**Post-GPI attachment to proteins factor 3 (MTG10.16), Arabidopsis thaliana**

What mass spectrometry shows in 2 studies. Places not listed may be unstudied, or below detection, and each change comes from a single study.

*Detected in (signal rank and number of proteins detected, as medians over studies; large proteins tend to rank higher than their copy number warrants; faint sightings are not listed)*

• seed [no. 4600 of 7800 (1 study)]

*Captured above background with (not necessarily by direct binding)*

• CASP1-TurboID vs cytosolic TurboID, in streptavidin pull-downs from roots of Arabidopsis thaliana seedlings fed biotin: quantified only in CASP1-TurboID (n=3)
• CASP1-TurboID vs plasma membrane TurboID (SYP122), in streptavidin pull-downs from roots of Arabidopsis thaliana seedlings fed biotin: quantified only in CASP1-TurboID (n=3)